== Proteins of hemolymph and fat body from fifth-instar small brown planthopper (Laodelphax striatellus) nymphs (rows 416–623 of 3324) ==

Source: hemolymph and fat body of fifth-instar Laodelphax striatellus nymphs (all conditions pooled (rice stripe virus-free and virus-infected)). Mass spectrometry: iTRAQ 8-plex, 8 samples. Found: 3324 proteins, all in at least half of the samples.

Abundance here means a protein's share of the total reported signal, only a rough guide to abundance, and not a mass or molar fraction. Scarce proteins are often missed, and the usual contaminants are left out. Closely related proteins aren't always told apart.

416. Cluster-11550.0 (XP_013389410.1 calnexin isoform X1) from Lingula anatina	0.052%
417. Cluster-9249.1 (XP_014157253.1 hypothetical protein SARC_04403) from Sphaeroforma arctica	0.052%
418. Cluster-7591.11329 (XP_022194265.1 60S ribosomal protein L35a) from Nilaparvata lugens	0.052%
419. Cluster-7591.13631 (XP_022199202.1 V-type proton ATPase subunit D) from Nilaparvata lugens	0.052%
420. Cluster-7591.10081 (XP_022201538.1 60S ribosomal protein L35-like) from Nilaparvata lugens	0.052%
421. Cluster-7591.15831 (PNF16127.1 ATP-binding cassette sub-family E member 1) from Cryptotermes secundus	0.052%
422. Cluster-6705.0 (XP_022190484.1 LOW QUALITY PROTEIN: probable vesicular-fusion protein sec17 homolog) from Nilaparvata lugens	0.052%
423. Cluster-7591.9799 (APA33864.1 seminal fluid protein) from Nilaparvata lugens	0.052%
424. Cluster-7591.15767 (XP_022188376.1 facilitated trehalose transporter Tret1-2 homolog isoform X1) from Nilaparvata lugens	0.052%
425. Cluster-6023.0 (GAM17558.1 hypothetical protein SAMD00019534_007330, partial) from Acytostelium subglobosum	0.051%
426. Cluster-7591.11777 (KNC21396.1 26S protease regulatory subunit 4) from Lucilia cuprina	0.051%
427. Cluster-7591.867 (CEM15978.1 unnamed protein product) from Vitrella brassicaformis	0.051%
428. Cluster-7591.15588 (XP_022206284.1 maternal protein tudor-like) from Nilaparvata lugens	0.051%
429. Cluster-1121.0 (XP_023717157.1 kinesin heavy chain isoform X2) from Cryptotermes secundus	0.051%
430. Cluster-7591.19670 (XP_022202944.1 28S ribosomal protein S5, mitochondrial) from Nilaparvata lugens	0.051%
431. Cluster-7591.13632 (XP_023719239.1 laminin subunit alpha) from Cryptotermes secundus	0.051%
432. Cluster-7591.11108 (XP_022191072.1 26S proteasome non-ATPase regulatory subunit 6) from Nilaparvata lugens	0.051%
433. Cluster-11104.0 (EFC50230.1 predicted protein) from Naegleria gruberi	0.051%
434. Cluster-7591.7685 (KDR18744.1 26S protease regulatory subunit 6B) from Zootermopsis nevadensis	0.05%
435. Cluster-7591.2712 (XP_022207912.1 proteasome-associated protein ECM29 homolog) from Nilaparvata lugens	0.05%
436. Cluster-7591.11154 (XP_022199995.1 40S ribosomal protein SA) from Nilaparvata lugens	0.05%
437. Cluster-7591.12389 (XP_022195350.1 LOW QUALITY PROTEIN: carboxypeptidase B-like) from Nilaparvata lugens	0.05%
438. Cluster-7591.14663 (XP_022194941.1 catalase isoform X1) from Nilaparvata lugens	0.05%
439. Cluster-7591.16294 (XP_008468147.1 PREDICTED: echinoderm microtubule-associated protein-like 2 isoform X3) from Diaphorina citri	0.05%
440. Cluster-12310.0 (KZS07564.1 THO complex subunit 4-A) from Daphnia magna	0.05%
441. Cluster-7591.19990 (XP_002432772.1 Soluble NSF attachment protein, putative) from Pediculus humanus	0.05%
442. Cluster-7591.11528 (XP_022185628.1 uncharacterized protein LOC111044725) from Nilaparvata lugens	0.05%
443. Cluster-7591.15252 (XP_022197944.1 protein 4.1 homolog isoform X2) from Nilaparvata lugens	0.05%
444. Cluster-7591.15265 (XP_022189107.1 mitochondrial amidoxime-reducing component 1-like isoform X1) from Nilaparvata lugens	0.049%
445. Cluster-934.0 (XP_016838218.1 PREDICTED: succinyl-CoA ligase) from Nasonia vitripennis	0.049%
446. Cluster-7591.16398 (AQT27099.1 putative alanine transaminase) from Nilaparvata lugens	0.049%
447. Cluster-7591.16839 (XP_022183952.1 glutamyl aminopeptidase-like) from Nilaparvata lugens	0.049%
448. Cluster-7591.11896 (XP_021919641.1 60S ribosomal protein L17) from Zootermopsis nevadensis	0.049%
449. Cluster-7223.0 (AQT27107.1 putative chorismate synthase, partial) from Nilaparvata lugens	0.049%
450. Cluster-7591.13741 (AIY24302.1 Argonaute 1) from Laodelphax striatellus	0.049%
451. Cluster-7591.13767 (XP_022201100.1 laminin subunit gamma-1) from Nilaparvata lugens	0.049%
452. Cluster-7591.3257 (XP_015751291.1 PREDICTED: elongation factor Tu-like) from Acropora digitifera	0.049%
453. Cluster-7591.10404 (XP_017887127.1 PREDICTED: succinate dehydrogenase [ubiquinone] flavoprotein subunit, mitochondrial-like) from Ceratina calcarata	0.049%
454. Cluster-7591.7501 (XP_022200683.1 proteasome subunit alpha type-1) from Nilaparvata lugens	0.049%
455. Cluster-7591.6617 (XP_022185820.1 guanine nucleotide-binding protein G..q.. subunit alpha isoform X3) from Nilaparvata lugens	0.049%
456. Cluster-7591.11501 (XP_022206801.1 40S ribosomal protein S7-like) from Nilaparvata lugens	0.048%
457. Cluster-7591.21616 (XP_014151251.1 hypothetical protein SARC_10188) from Sphaeroforma arctica	0.048%
458. Cluster-7591.10896 (XP_022193897.1 cytochrome c oxidase subunit 6C-like) from Nilaparvata lugens	0.048%
459. Cluster-7591.18703 (XP_022196783.1 extended synaptotagmin-2-like) from Nilaparvata lugens	0.048%
460. Cluster-7591.22764 (XP_021339519.1 40S ribosomal protein S13-like) from Mizuhopecten yessoensis	0.048%
461. Cluster-7591.18256 (XP_022201894.1 ATP-dependent RNA helicase bel) from Nilaparvata lugens	0.048%
462. Cluster-7591.12680 (XP_023705349.1 60S ribosomal protein L36) from Cryptotermes secundus	0.048%
463. Cluster-10693.0 (XP_021339531.1 60S ribosomal protein L15-A-like) from Mizuhopecten yessoensis	0.048%
464. Cluster-7591.14797 (XP_022189019.1 calpain-A isoform X4) from Nilaparvata lugens	0.048%
465. Cluster-4176.0 from Capsaspora owczarzaki	0.048%
466. Cluster-6410.0 (XP_022204082.1 ATP-dependent RNA helicase cyt-19, mitochondrial-like) from Nilaparvata lugens	0.048%
467. Cluster-7591.4704 (XP_022195010.1 protein sly1 homolog) from Nilaparvata lugens	0.048%
468. Cluster-7857.0 (BAN41091.1 ribonucleoprotein, putative) from Entamoeba invadens	0.048%
469. Cluster-7591.11915 (XP_022190361.1 GTP-binding protein SAR1b) from Nilaparvata lugens	0.048%
470. Cluster-7591.19093 (BAJ78671.1 RNA polymerase II largest subunit, partial) from Cryptotympana facialis	0.048%
471. Cluster-7591.16608 (XP_021184970.1 calcium-transporting ATPase sarcoplasmic..endoplasmic reticulum type isoform X2) from Helicoverpa armigera	0.048%
472. Cluster-7591.2857 (XP_022189112.1 maestro heat-like repeat-containing protein family member 1) from Nilaparvata lugens	0.048%
473. Cluster-10535.0 (KJE89794.1 translationally-controlled tumor protein) from Capsaspora owczarzaki	0.048%
474. Cluster-5808.0 (XP_020623289.1 ATP synthase subunit O, mitochondrial-like) from Orbicella faveolata	0.048%
475. Cluster-7968.0 (XP_020629226.1 spliceosome RNA helicase Ddx39b) from Orbicella faveolata	0.048%
476. Cluster-7591.11678 (AFU86426.1 cytochrome P450 CYP304H1v4) from Laodelphax striatellus	0.047%
477. Cluster-9867.0 (AQT27206.1 putative homoisocitrate dehydrogenase, partial) from Nilaparvata lugens	0.047%
478. Cluster-7591.18004 (XP_022185206.1 actin-interacting protein 1 isoform X2) from Nilaparvata lugens	0.047%
479. Cluster-7591.11537 (XP_022192688.1 eukaryotic translation initiation factor 5-like) from Nilaparvata lugens	0.047%
480. Cluster-7591.14602 (XP_022200922.1 eukaryotic translation initiation factor 3 subunit E) from Nilaparvata lugens	0.047%
481. Cluster-7591.15626 (XP_022197482.1 apoptosis-inducing factor 1, mitochondrial-like) from Nilaparvata lugens	0.047%
482. Cluster-7591.15883 (XP_022184443.1 1-acyl-sn-glycerol-3-phosphate acyltransferase alpha-like, partial) from Nilaparvata lugens	0.047%
483. Cluster-5671.0 (PRP88370.1 AAA ATPase domain-containing protein) from Planoprotostelium fungivorum	0.047%
484. Cluster-7591.16766 (XP_022189856.1 ubiquitin carboxyl-terminal hydrolase 7-like isoform X2) from Nilaparvata lugens	0.047%
485. Cluster-7591.11435 (XP_022201624.1 60S ribosomal protein L11) from Nilaparvata lugens	0.047%
486. Cluster-6741.0 (ELR13846.1 aminotransferase) from Acanthamoeba castellanii	0.047%
487. Cluster-7591.10670 (XP_022195844.1 coatomer subunit gamma) from Nilaparvata lugens	0.047%
488. Cluster-7591.17021 (XP_014287188.1 glycerol kinase-like) from Halyomorpha halys	0.047%
489. Cluster-2565.0 (ACU83596.1 ribosomal protein L27a) from Aplysia californica	0.047%
490. Cluster-7591.16166 (XP_018902485.1 PREDICTED: flotillin-2) from Bemisia tabaci	0.047%
491. Cluster-7591.8408 (XP_022918697.1 ATP-binding cassette sub-family F member 2) from Onthophagus taurus	0.046%
492. Cluster-2222.0 (XP_022204203.1 ATP synthase subunit 4, mitochondrial-like) from Nilaparvata lugens	0.046%
493. Cluster-7591.10903 (XP_022190089.1 NADH dehydrogenase [ubiquinone] 1 beta subcomplex subunit 3) from Nilaparvata lugens	0.046%
494. Cluster-7591.12988 (XP_022198183.1 protein croquemort-like) from Nilaparvata lugens	0.046%
495. Cluster-8734.0 (XP_014151445.1 acetolactate synthase, mitochondrial) from Sphaeroforma arctica	0.046%
496. Cluster-7591.10809 (XP_022197260.1 60S ribosomal protein L26) from Nilaparvata lugens	0.046%
497. Cluster-7591.15160 (XP_022199070.1 puromycin-sensitive aminopeptidase-like isoform X1) from Nilaparvata lugens	0.046%
498. Cluster-7591.11961 (AJK90586.1 20S proteasome beta5 subunit) from Laodelphax striatellus	0.046%
499. Cluster-12338.0 (PRP78621.1 glucan 1,3-beta-glucosidase) from Planoprotostelium fungivorum	0.046%
500. Cluster-7591.11162 (XP_023707616.1 moesin..ezrin..radixin homolog 1 isoform X2) from Cryptotermes secundus	0.046%
501. Cluster-7591.23800 (PNF18939.1 Rho-associated protein kinase 2) from Cryptotermes secundus	0.046%
502. Cluster-7591.14161 (XP_022196448.1 NADH dehydrogenase [ubiquinone] 1 subunit C2) from Nilaparvata lugens	0.046%
503. Cluster-7591.15131 (XP_022198996.1 coatomer subunit delta) from Nilaparvata lugens	0.046%
504. Cluster-7591.19592 (XP_022193422.1 isoleucine--tRNA ligase, cytoplasmic) from Nilaparvata lugens	0.046%
505. Cluster-8344.0 (XP_022202260.1 FK506-binding protein 4-like) from Nilaparvata lugens	0.046%
506. Cluster-10026.2 (XP_022184779.1 probable ubiquitin carboxyl-terminal hydrolase FAF-X) from Nilaparvata lugens	0.046%
507. Cluster-7591.19508 (XP_022204421.1 mitochondrial import inner membrane translocase subunit TIM50-C-like) from Nilaparvata lugens	0.046%
508. Cluster-7591.11240 (XP_022184618.1 cytochrome c oxidase subunit 6A1, mitochondrial-like) from Nilaparvata lugens	0.046%
509. Cluster-7591.9863 (XP_024084351.1 S-adenosylhomocysteine hydrolase-like protein 1 isoform X4) from Cimex lectularius	0.046%
510. Cluster-1325.0 (KNC56094.1 pyruvate dehydrogenase complex dihydrolipoamide acetyltransferase) from Thecamonas trahens	0.045%
511. Cluster-7591.623 (XP_796053.3 PREDICTED: eukaryotic translation initiation factor 3 subunit B) from Strongylocentrotus purpuratus	0.045%
512. Cluster-7591.18704 (XP_022197039.1 baculoviral IAP repeat-containing protein 6-like) from Nilaparvata lugens	0.045%
513. Cluster-7591.14579 (XP_022207551.1 regucalcin-like) from Nilaparvata lugens	0.045%
514. Cluster-7591.14882 (XP_023720125.1 eukaryotic translation initiation factor 2 subunit 3-like isoform X2) from Cryptotermes secundus	0.045%
515. Cluster-7591.11428 (XP_023719146.1 glucose-6-phosphate isomerase) from Cryptotermes secundus	0.045%
516. Cluster-7591.14539 (XP_022189053.1 ankyrin repeat and KH domain-containing protein 1) from Nilaparvata lugens	0.045%
517. Cluster-7591.11024 (XP_022199199.1 proteasome subunit alpha type-3-like) from Nilaparvata lugens	0.045%
518. Cluster-7591.15916 (XP_014280397.1 coronin-7 isoform X2) from Halyomorpha halys	0.045%
519. Cluster-7591.10173 (XP_022204669.1 cathepsin D-like) from Nilaparvata lugens	0.044%
520. Cluster-12544.0 (XP_780193.1 PREDICTED: proliferation-associated protein 2G4) from Strongylocentrotus purpuratus	0.044%
521. Cluster-7591.14465 (AQT27223.1 putative acetylornithine aminotransferase, partial) from Nilaparvata lugens	0.044%
522. Cluster-7591.16073 (XP_018912811.1 PREDICTED: delta-1-pyrroline-5-carboxylate dehydrogenase, mitochondrial) from Bemisia tabaci	0.044%
523. Cluster-7591.4363 (XP_015779582.1 PREDICTED: voltage-dependent anion-selective channel protein 2-like) from Acropora digitifera	0.044%
524. Cluster-5709.0 (XP_013404050.1 cysteine desulfurase, mitochondrial) from Lingula anatina	0.044%
525. Cluster-7591.12984 (XP_022194592.1 organellar oligopeptidase A, chloroplastic..mitochondrial) from Nilaparvata lugens	0.044%
526. Cluster-8939.0 (XP_003389325.1 PREDICTED: ATP synthase subunit d, mitochondrial-like) from Amphimedon queenslandica	0.044%
527. Cluster-7591.6297 (XP_022200020.1 vesicle-trafficking protein SEC22b-B) from Nilaparvata lugens	0.044%
528. Cluster-7591.11031 (XP_022187268.1 very-long-chain 3-oxoacyl-CoA reductase-like) from Nilaparvata lugens	0.044%
529. Cluster-1845.0 (AQT27088.1 putative adenylosuccinate synthetase, partial) from Nilaparvata lugens	0.043%
530. Cluster-12451.0 (OWF37003.1 60S ribosomal protein L21-A) from Mizuhopecten yessoensis	0.043%
531. Cluster-7591.19691 (XP_013390948.1 prostaglandin E synthase 3) from Lingula anatina	0.043%
532. Cluster-7591.11573 (XP_014271424.1 failed axon connections) from Halyomorpha halys	0.043%
533. Cluster-7591.12208 (XP_022184785.1 40S ribosomal protein S25-like) from Nilaparvata lugens	0.043%
534. Cluster-2699.0 (XP_022204553.1 GTP-binding nuclear protein GSP1..Ran, partial) from Nilaparvata lugens	0.043%
535. Cluster-8883.0 (XP_011877168.1 PREDICTED: elongation factor Tu, mitochondrial-like) from Vollenhovia emeryi	0.043%
536. Cluster-7591.3384 (XP_022203643.1 sorting and assembly machinery component 50 homolog B) from Nilaparvata lugens	0.043%
537. Cluster-7591.19238 (XP_022189301.1 mannosyl-oligosaccharide glucosidase) from Nilaparvata lugens	0.043%
538. Cluster-7591.16358 (XP_022202830.1 transmembrane 9 superfamily member 2) from Nilaparvata lugens	0.043%
539. Cluster-7591.18226 (XP_022194016.1 titin homolog) from Nilaparvata lugens	0.043%
540. Cluster-7591.13275 (XP_022196510.1 protein transport protein Sec24C) from Nilaparvata lugens	0.043%
541. Cluster-7591.3535 (XP_022207467.1 sodium..potassium-transporting ATPase subunit beta-2-like) from Nilaparvata lugens	0.043%
542. Cluster-7591.21295 (XP_022188290.1 LOW QUALITY PROTEIN: CCR4-NOT transcription complex subunit 1-like) from Nilaparvata lugens	0.042%
543. Cluster-7591.15187 (XP_022198270.1 xanthine dehydrogenase) from Nilaparvata lugens	0.042%
544. Cluster-7591.20439 (XP_022199789.1 Golgi apparatus protein 1) from Nilaparvata lugens	0.042%
545. Cluster-3090.0 (XP_022204085.1 60S ribosomal protein L27-A-like) from Nilaparvata lugens	0.042%
546. Cluster-7591.12594 (XP_022191639.1 uncharacterized protein LOC111049783) from Nilaparvata lugens	0.042%
547. Cluster-7591.12849 (XP_022187201.1 NADH dehydrogenase [ubiquinone] 1 beta subcomplex subunit 9) from Nilaparvata lugens	0.042%
548. Cluster-6248.0 (ASV50720.1 ribosomal protein L20) from Lissorhoptrus oryzophilus	0.042%
549. Cluster-7323.0 (ELR18741.1 Protein disulfideisomerase, putative) from Acanthamoeba castellanii	0.042%
550. Cluster-7591.18102 (XP_022194161.1 signal recognition particle subunit SRP72-like) from Nilaparvata lugens	0.042%
551. Cluster-7591.11895 (XP_018916272.1 PREDICTED: chromodomain-helicase-DNA-binding protein Mi-2 homolog) from Bemisia tabaci	0.042%
552. Cluster-7591.18305 (XP_022194641.1 ATP-dependent RNA helicase DHX36-like isoform X1) from Nilaparvata lugens	0.042%
553. Cluster-7591.19195 (XP_023720886.1 2-oxoglutarate dehydrogenase, mitochondrial isoform X4) from Cryptotermes secundus	0.042%
554. Cluster-7591.12156 (XP_022195375.1 cysteine desulfurase, mitochondrial) from Nilaparvata lugens	0.042%
555. Cluster-7591.20698 (XP_022186870.1 propionyl-CoA carboxylase alpha chain, mitochondrial-like) from Nilaparvata lugens	0.042%
556. Cluster-12486.0 (XP_022195890.1 N-alpha-acetyltransferase 15, NatA auxiliary subunit) from Nilaparvata lugens	0.042%
557. Cluster-2919.0 (XP_022204816.1 glucose-6-phosphate 1-dehydrogenase) from Nilaparvata lugens	0.041%
558. Cluster-12621.2 (ELU04699.1 hypothetical protein CAPTEDRAFT_222963) from Capitella teleta	0.041%
559. Cluster-7591.9938 (XP_022197803.1 NADH dehydrogenase [ubiquinone] 1 alpha subcomplex subunit 5 isoform X2) from Nilaparvata lugens	0.041%
560. Cluster-7591.2000 (XP_003289833.1 hypothetical protein DICPUDRAFT_48839) from Dictyostelium purpureum	0.041%
561. Cluster-7591.14425 (APA33853.1 seminal fluid protein) from Nilaparvata lugens	0.041%
562. Cluster-2557.0 (XP_004345551.1 ornithine carbamoyltransferase) from Capsaspora owczarzaki	0.041%
563. Cluster-7591.19013 (XP_022196086.1 uncharacterized protein LOC111053496 isoform X1) from Nilaparvata lugens	0.041%
564. Cluster-7591.9273 (XP_022190676.1 ubiquitin-like modifier-activating enzyme 1) from Nilaparvata lugens	0.041%
565. Cluster-7591.16272 (XP_022185343.1 sulfhydryl oxidase 1-like) from Nilaparvata lugens	0.041%
566. Cluster-7591.12901 (XP_022198548.1 L-galactose dehydrogenase-like) from Nilaparvata lugens	0.041%
567. Cluster-6623.0 (XP_009493463.1 adenylate kinase) from Fonticula alba	0.041%
568. Cluster-7591.23964 (XP_008189119.1 PREDICTED: uncharacterized protein LOC103311307) from Acyrthosiphon pisum	0.041%
569. Cluster-7591.11750 (XP_022194513.1 60S ribosomal protein L37a) from Nilaparvata lugens	0.041%
570. Cluster-7591.15860 (PNF30988.1 Translocation protein SEC63-like protein) from Cryptotermes secundus	0.041%
571. Cluster-3759.1 (XP_019621798.1 PREDICTED: replication protein A 70 kDa DNA-binding subunit-like isoform X2) from Branchiostoma belcheri	0.041%
572. Cluster-9743.0 (KCV70778.1 pyruvate dehydrogenase E1 component subunit alpha) from Fonticula alba	0.041%
573. Cluster-7591.12151 (XP_022192686.1 laminin subunit beta-1-like isoform X1) from Nilaparvata lugens	0.041%
574. Cluster-7806.0 (XP_020897315.1 60S ribosomal protein L7-like) from Exaiptasia pallida	0.04%
575. Cluster-7591.12237 (XP_022194361.1 C-1-tetrahydrofolate synthase, cytoplasmic) from Nilaparvata lugens	0.04%
576. Cluster-7591.10413 (XP_022190080.1 T-complex protein 1 subunit delta-like isoform X1) from Nilaparvata lugens	0.04%
577. Cluster-12248.0 (XP_004363644.1 choline dehydrogenase) from Capsaspora owczarzaki	0.04%
578. Cluster-7591.4120 (XP_022200021.1 uncharacterized protein LOC111056919) from Nilaparvata lugens	0.04%
579. Cluster-7591.11521 (PNF39960.1 Eukaryotic translation initiation factor 2 subunit 1) from Cryptotermes secundus	0.04%
580. Cluster-8701.0 (XP_022204701.1 mitochondrial-processing peptidase subunit beta-like) from Nilaparvata lugens	0.04%
581. Cluster-7591.9277 (XP_021939081.1 uncharacterized protein LOC110839301) from Zootermopsis nevadensis	0.04%
582. Cluster-7591.3113 (AIN44096.1 ATP-binding cassette sub-family 6) from Laodelphax striatellus	0.04%
583. Cluster-7591.11494 (AQT27179.1 putative phosphoserine aminotransferase) from Nilaparvata lugens	0.04%
584. Cluster-7591.8043 (PNF17074.1 Paraplegin) from Cryptotermes secundus	0.04%
585. Cluster-7591.18738 (XP_022195165.1 basigin) from Nilaparvata lugens	0.04%
586. Cluster-7591.22456 (CAL69098.1 TPA: putative 40S ribosomal protein S12) from Spadella cephaloptera	0.04%
587. Cluster-7591.17512 (KXJ12175.1 60S ribosomal protein L32) from Exaiptasia pallida	0.04%
588. Cluster-7591.15624 (XP_022184177.1 coiled-coil domain-containing protein 47) from Nilaparvata lugens	0.04%
589. Cluster-7591.17744 (XP_022187548.1 proteasome activator complex subunit 4-like) from Nilaparvata lugens	0.039%
590. Cluster-7591.12681 (KFM70178.1 Serine..threonine-protein phosphatase PP1-gamma catalytic subunit, partial) from Stegodyphus mimosarum	0.039%
591. Cluster-7591.17422 (XP_022194517.1 putative fatty acyl-CoA reductase CG8306 isoform X1) from Nilaparvata lugens	0.039%
592. Cluster-7591.10209 (XP_022185863.1 myosin-2 essential light chain isoform X1) from Nilaparvata lugens	0.039%
593. Cluster-7591.11638 (XP_022190601.1 reticulon-1-A isoform X5) from Nilaparvata lugens	0.039%
594. Cluster-8752.0 (XP_009497037.1 hypothetical protein H696_04898) from Fonticula alba	0.039%
595. Cluster-7591.11994 (XP_022186927.1 probable phospholipid-transporting ATPase IIB isoform X1) from Nilaparvata lugens	0.039%
596. Cluster-7591.10409 (XP_022196307.1 LOW QUALITY PROTEIN: protein transport protein Sec31A-like) from Nilaparvata lugens	0.039%
597. Cluster-6760.1 (XP_019872926.1 PREDICTED: isocitrate dehydrogenase) from Aethina tumida	0.039%
598. Cluster-7591.17401 (XP_022191701.1 long-chain fatty acid transport protein 4) from Nilaparvata lugens	0.039%
599. Cluster-7591.16442 (XP_022206453.1 uncharacterized protein LOC111063075) from Nilaparvata lugens	0.039%
600. Cluster-7591.11301 (BAN20123.1 unkown protein) from Riptortus pedestris	0.039%
601. Cluster-12719.1 (XP_017476812.1 PREDICTED: plasma membrane ATPase-like) from Rhagoletis zephyria	0.039%
602. Cluster-7591.11515 (XP_023724230.1 CD109 antigen) from Cryptotermes secundus	0.039%
603. Cluster-10432.0 (XP_004227340.1 PREDICTED: T-complex protein 1 subunit epsilon-like) from Ciona intestinalis	0.039%
604. Cluster-7591.13202 (XP_022194962.1 trifunctional purine biosynthetic protein adenosine-3 isoform X2) from Nilaparvata lugens	0.039%
605. Cluster-7591.11134 (XP_022205179.1 FAD-dependent oxidoreductase domain-containing protein 1-like isoform X1) from Nilaparvata lugens	0.039%
606. Cluster-9389.1 (XP_014152589.1 T-complex protein 1 subunit zeta) from Sphaeroforma arctica	0.039%
607. Cluster-7591.9544 (EDO45013.1 predicted protein) from Nematostella vectensis	0.039%
608. Cluster-7591.11833 (XP_022205031.1 probable NADH dehydrogenase [ubiquinone] 1 alpha subcomplex subunit 12) from Nilaparvata lugens	0.038%
609. Cluster-7591.16338 (XP_022184691.1 latrophilin Cirl-like) from Nilaparvata lugens	0.038%
610. Cluster-7591.11001 (AUK47900.1 60S ribosomal protein L18) from Laodelphax striatellus	0.038%
611. Cluster-7437.0 (XP_022204110.1 60S ribosomal protein L31-B-like) from Nilaparvata lugens	0.038%
612. Cluster-7591.11721 (XP_022198915.1 basic juvenile hormone-suppressible protein 1-like, partial) from Nilaparvata lugens	0.038%
613. Cluster-7591.10906 (XP_022205091.1 mitochondrial import receptor subunit TOM22 homolog) from Nilaparvata lugens	0.038%
614. Cluster-7591.5793 (XP_014288374.1 putative pre-mRNA-splicing factor ATP-dependent RNA helicase PRP1 isoform X2) from Halyomorpha halys	0.038%
615. Cluster-7591.11471 (AQT27186.1 putative aminomethyltransferase) from Nilaparvata lugens	0.038%
616. Cluster-9709.0 (XP_005178105.1 PREDICTED: elongation factor 1-gamma) from Musca domestica	0.038%
617. Cluster-9566.1 (AMD09931.1 heat shock protein 60, partial) from Laodelphax striatellus	0.038%
618. Cluster-7591.19074 (XP_022198961.1 serine..threonine-protein phosphatase 6 regulatory subunit 3) from Nilaparvata lugens	0.038%
619. Cluster-7591.12267 (XP_022196749.1 eukaryotic translation initiation factor 3 subunit C) from Nilaparvata lugens	0.038%
620. Cluster-7591.15842 (XP_022188572.1 facilitated trehalose transporter Tret1-like) from Nilaparvata lugens	0.038%
621. Cluster-3994.0 (XP_013756507.1 40S ribosomal protein S11) from Thecamonas trahens	0.038%
622. Cluster-7591.12109 (XP_022185352.1 uncharacterized protein LOC111044494) from Nilaparvata lugens	0.038%
623. Cluster-8012.0 (XP_022184626.1 reticulon-4-like) from Nilaparvata lugens	0.038%